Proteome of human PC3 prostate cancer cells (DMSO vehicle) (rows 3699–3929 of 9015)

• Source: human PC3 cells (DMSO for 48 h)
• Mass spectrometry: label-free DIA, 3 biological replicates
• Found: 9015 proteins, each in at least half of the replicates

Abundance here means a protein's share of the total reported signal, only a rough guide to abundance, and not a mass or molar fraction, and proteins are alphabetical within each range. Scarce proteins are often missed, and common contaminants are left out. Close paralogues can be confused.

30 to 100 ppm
gene,name
ABCC4,ATP-binding cassette sub-family C member 4
ACSF3,"Malonate--CoA ligase ACSF3, mitochondrial"
ADA,Adenosine deaminase
AFF4,AF4/FMR2 family member 4
AHR,Aryl hydrocarbon receptor
AKAP1,"A-kinase anchor protein 1, mitochondrial"
AKR1C3,Aldo-keto reductase family 1 member C3
ANKS1A,Ankyrin repeat and SAM domain-containing protein 1A
ANO1,Anoctamin-1
ARHGEF10,Rho guanine nucleotide exchange factor 10
ASAH1,Acid ceramidase
ATAD2,ATPase family AAA domain-containing protein 2
ATAD3B,ATPase family AAA domain-containing protein 3B
ATG9A,Autophagy-related protein 9A
AXL,Tyrosine-protein kinase receptor UFO
BAD,Bcl2-associated agonist of cell death
BAG5,BAG family molecular chaperone regulator 5
BECN1,Beclin-1
BORCS5,BLOC-1-related complex subunit 5
BSDC1,BSD domain-containing protein 1
C1orf122,Uncharacterized protein C1orf122
C9orf78,Splicing factor C9orf78
CARD19,Caspase recruitment domain-containing protein 19
CAV1,Caveolin-1
CCDC25,Coiled-coil domain-containing protein 25
CCN1,CCN family member 1
CCNK,Cyclin-K
CD47,Leukocyte surface antigen CD47
CDC42EP1,Cdc42 effector protein 1
CDC73,Parafibromin
CDKN3,Cyclin-dependent kinase inhibitor 3
CDYL,Chromodomain Y-like protein
CERT1,Ceramide transfer protein
CFDP1,Craniofacial development protein 1
CHD2,Chromodomain-helicase-DNA-binding protein 2
CNOT4,CCR4-NOT transcription complex subunit 4
COMMD5,COMM domain-containing protein 5
COMMD7,COMM domain-containing protein 7
COQ9,"Ubiquinone biosynthesis protein COQ9, mitochondrial"
COX17,Cytochrome c oxidase copper chaperone
COX6C,Cytochrome c oxidase subunit 6C
CREG1,Protein CREG1
CROT,Peroxisomal carnitine O-octanoyltransferase
CRYZL1,Quinone oxidoreductase-like protein 1
CTCF,Transcriptional repressor CTCF
CTU1,Cytoplasmic tRNA 2-thiolation protein 1
DCAF5,DDB1- and CUL4-associated factor 5
DCP1A,mRNA-decapping enzyme 1A
DCTN4,Dynactin subunit 4
DDI2,Protein DDI1 homolog 2
DDX31,ATP-dependent DNA helicase DDX31
DDX51,ATP-dependent RNA helicase DDX51
DHRS1,Dehydrogenase/reductase SDR family member 1
DIAPH2,Protein diaphanous homolog 2
DIAPH3,Protein diaphanous homolog 3
DOCK1,Dedicator of cytokinesis protein 1
DOCK6,Dedicator of cytokinesis protein 6
DPH2,2-(3-amino-3-carboxypropyl)histidine synthase subunit 2
DSP,Desmoplakin
EBNA1BP2,Probable rRNA-processing protein EBP2
EEFSEC,Selenocysteine-specific elongation factor
EMC9,ER membrane protein complex subunit 9
EP400,E1A-binding protein p400
EPHB2,Ephrin type-B receptor 2
EPHB4,Ephrin type-B receptor 4
ESRP1,Epithelial splicing regulatory protein 1
EXOC5,Exocyst complex component 5
FCHO2,F-BAR domain only protein 2
FECH,"Ferrochelatase, mitochondrial"
FN1,Fibronectin
FOXK2,Forkhead box protein K2
FOXP1,Forkhead box protein P1
GALNT7,N-acetylgalactosaminyltransferase 7
GIT1,ARF GTPase-activating protein GIT1
GIT2,ARF GTPase-activating protein GIT2
GK,Glycerol kinase
GOLPH3L,Golgi phosphoprotein 3-like
GPAM,"Glycerol-3-phosphate acyltransferase 1, mitochondrial"
GTF2A1,Transcription initiation factor IIA subunit 1
GTF2B,Transcription initiation factor IIB
HEATR6,HEAT repeat-containing protein 6
HLA-DQB1,"HLA class II histocompatibility antigen, DQ beta 1 chain"
HS2ST1,Heparan sulfate 2-O-sulfotransferase 1
HSDL1,Inactive hydroxysteroid dehydrogenase-like protein 1
HYCC1,Hyccin
IBA57,"Iron-sulfur cluster assembly factor IBA57, mitochondrial"
IMP4,U3 small nucleolar ribonucleoprotein protein IMP4
INCENP,Inner centromere protein
INPP4B,Inositol polyphosphate 4-phosphatase type II
INTS7,Integrator complex subunit 7
ITFG1,T-cell immunomodulatory protein
ITPR2,"Inositol 1,4,5-trisphosphate-gated calcium channel ITPR2"
LANCL2,LanC-like protein 2
LGALSL,Galectin-related protein
LMAN2L,VIP36-like protein
LMF2,Lipase maturation factor 2
LOXL2,Lysyl oxidase homolog 2
LPGAT1,Acyl-CoA:lysophosphatidylglycerol acyltransferase 1
MAK16,Protein MAK16 homolog
MALSU1,Mitochondrial assembly of ribosomal large subunit protein 1
MALT1,Mucosa-associated lymphoid tissue lymphoma translocation protein 1
MAP3K20,Mitogen-activated protein kinase kinase kinase 20
MAP3K4,Mitogen-activated protein kinase kinase kinase 4
MAP4K2,Mitogen-activated protein kinase kinase kinase kinase 2
MAPK8,Mitogen-activated protein kinase 8
MARK3,MAP/microtubule affinity-regulating kinase 3
MARS2,"Methionine--tRNA ligase, mitochondrial"
MCAT,"Malonyl-CoA-acyl carrier protein transacylase, mitochondrial"
MCU,"Calcium uniporter protein, mitochondrial"
MMUT,"Methylmalonyl-CoA mutase, mitochondrial"
MORC3,MORC family CW-type zinc finger protein 3
MOV10,Helicase MOV-10
MPV17,Mitochondrial inner membrane protein Mpv17
MRM3,"rRNA methyltransferase 3, mitochondrial"
MRPL4,Large ribosomal subunit protein uL4m
MTCL2,Microtubule cross-linking factor 2
MTERF3,"Transcription termination factor 3, mitochondrial"
MTMR1,Phosphatidylinositol-3-phosphate phosphatase MTMR1
MYCBP2,E3 ubiquitin-protein ligase MYCBP2
MYD88,Myeloid differentiation primary response protein MyD88
NADK2,"NAD kinase 2, mitochondrial"
NAPG,Gamma-soluble NSF attachment protein
NCBP2,Nuclear cap-binding protein subunit 2
NDUFAF5,"Arginine-hydroxylase NDUFAF5, mitochondrial"
NDUFAF6,"NADH dehydrogenase (ubiquinone) complex I, assembly factor 6"
NDUFB4,NADH dehydrogenase [ubiquinone] 1 beta subcomplex subunit 4
NIBAN1,Protein Niban 1
NOP14,Nucleolar protein 14
NPM3,Nucleoplasmin-3
NUDT12,NAD-capped RNA hydrolase NUDT12
OSBPL6,Oxysterol-binding protein-related protein 6
PACC1,Proton-activated chloride channel
PARVB,Beta-parvin
PCK2,"Phosphoenolpyruvate carboxykinase [GTP], mitochondrial"
PDRG1,p53 and DNA damage-regulated protein 1
PHF23,PHD finger protein 23
PIGG,"GPI ethanolamine phosphate transferase 2, catalytic subunit"
PITPNA,Phosphatidylinositol transfer protein alpha isoform
PLEKHA6,Pleckstrin homology domain-containing family A member 6
PLEKHF2,Pleckstrin homology domain-containing family F member 2
PMF1,Polyamine-modulated factor 1
POLE3,DNA polymerase epsilon subunit 3
PPM1A,Protein phosphatase 1A
PPP1R18,Phostensin
PRKAB1,5'-AMP-activated protein kinase subunit beta-1
PTCD1,"Pentatricopeptide repeat-containing protein 1, mitochondrial"
PTPN6,Tyrosine-protein phosphatase non-receptor type 6
PURB,Transcriptional regulator protein Pur-beta
PVR,Poliovirus receptor
PXDN,Peroxidasin homolog
RAB24,Ras-related protein Rab-24
RAB3B,Ras-related protein Rab-3B
RAC2,Ras-related C3 botulinum toxin substrate 2
RACGAP1,Rac GTPase-activating protein 1
RAD51C,DNA repair protein RAD51 homolog 3
RAP2C,Ras-related protein Rap-2c
RBBP6,E3 ubiquitin-protein ligase RBBP6
RBMS1,"RNA-binding motif, single-stranded-interacting protein 1"
RBPMS,RNA-binding protein with multiple splicing
RCC1L,RCC1-like G exchanging factor-like protein
RECQL4,ATP-dependent DNA helicase Q4
RGL2,Ral guanine nucleotide dissociation stimulator-like 2
RHPN2,Rhophilin-2
RMND1,Required for meiotic nuclear division protein 1 homolog
RNF2,E3 ubiquitin-protein ligase RING2
RPF1,Ribosome production factor 1
RRAS,Ras-related protein R-Ras
RRAS2,Ras-related protein R-Ras2
RSF1,Remodeling and spacing factor 1
SBF1,Myotubularin-related protein 5
SCAF11,Protein SCAF11
SCAMP4,Secretory carrier-associated membrane protein 4
SEC62,Translocation protein SEC62
SIRT3,"NAD-dependent protein deacetylase sirtuin-3, mitochondrial"
SLC12A9,Solute carrier family 12 member 9
SLC16A1,Monocarboxylate transporter 1
SLC2A1,"Solute carrier family 2, facilitated glucose transporter member 1"
SMARCAD1,SWI/SNF-related matrix-associated actin-dependent regulator of chromatin subfamily A containing DEAD/H box 1
SMARCD1,SWI/SNF-related matrix-associated actin-dependent regulator of chromatin subfamily D member 1
SMG1,Serine/threonine-protein kinase SMG1
SNTB1,Beta-1-syntrophin
SPAST,Spastin
SPC24,Kinetochore protein Spc24
SRPK2,SRSF protein kinase 2
SRSF4,Serine/arginine-rich splicing factor 4
STAG1,Cohesin subunit SA-1
STARD7,"StAR-related lipid transfer protein 7, mitochondrial"
STAU2,Double-stranded RNA-binding protein Staufen homolog 2
SUGP1,SURP and G-patch domain-containing protein 1
SUMF1,Formylglycine-generating enzyme
SYNJ2,Synaptojanin-2
TAB1,TGF-beta-activated kinase 1 and MAP3K7-binding protein 1
TAX1BP3,Tax1-binding protein 3
TECPR2,Tectonin beta-propeller repeat-containing protein 2
THADA,tRNA (32-2'-O)-methyltransferase regulator THADA
TM9SF1,Transmembrane 9 superfamily member 1
TMEM147,BOS complex subunit TMEM147
TMUB2,Transmembrane and ubiquitin-like domain-containing protein 2
TMX3,Protein disulfide-isomerase TMX3
TNFRSF10A,Tumor necrosis factor receptor superfamily member 10A
TOMM7,Mitochondrial import receptor subunit TOM7 homolog
TRMT1L,tRNA (guanine(27)-N(2))-dimethyltransferase
TRMT2A,tRNA (uracil-5-)-methyltransferase homolog A
TSC2,Tuberin
TTC4,Tetratricopeptide repeat protein 4
TUT4,Terminal uridylyltransferase 4
TXNRD2,"Thioredoxin reductase 2, mitochondrial"
UBE2E2,Ubiquitin-conjugating enzyme E2 E2
UBE2J2,Ubiquitin-conjugating enzyme E2 J2
UBIAD1,UbiA prenyltransferase domain-containing protein 1
UBXN4,UBX domain-containing protein 4
USP40,Ubiquitin carboxyl-terminal hydrolase 40
VIRMA,Protein virilizer homolog
VPS26B,Vacuolar protein sorting-associated protein 26B
VPS41,Vacuolar protein sorting-associated protein 41 homolog
VPS4A,Vacuolar protein sorting-associated protein 4A
VPS52,Vacuolar protein sorting-associated protein 52 homolog
WASL,Actin nucleation-promoting factor WASL
WDFY1,WD repeat and FYVE domain-containing protein 1
WDR46,WD repeat-containing protein 46
WFS1,Wolframin
WRNIP1,ATPase WRNIP1
YTHDC1,YTH domain-containing protein 1
ZC3H4,Zinc finger CCCH domain-containing protein 4
ZC3H7B,Zinc finger CCCH domain-containing protein 7B
ZNF281,Zinc finger protein 281
ZNF512B,Zinc finger protein 512B
ZNF598,E3 ubiquitin-protein ligase ZNF598
ZNF638,Zinc finger protein 638
ZNHIT2,Zinc finger HIT domain-containing protein 2
ZSWIM8,Zinc finger SWIM domain-containing protein 8